== Caenorhabditis elegans cwc-15, Spliceosome-associated protein CWC15 homolog ==

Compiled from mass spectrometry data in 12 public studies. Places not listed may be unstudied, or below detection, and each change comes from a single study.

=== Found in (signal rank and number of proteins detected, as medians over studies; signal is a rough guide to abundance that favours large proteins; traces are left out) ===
intestine | rank 980 of 1800 (1 study)
L4 larva | rank 2100 of 6000 (1 study)
young adult | rank 2300 of 5400 (1 study)
whole organism | rank 2200 of 4100 (4 studies, 1600 to 3300)
gravid adult | rank 2000 of 3400 (1 study)
whole body | rank 2600 of 5100 (5 studies, 2100 to 3800)

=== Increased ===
day 5 vs day 1 of adulthood, wild type, in whole adult C. elegans worms: 2.1-fold (n=4)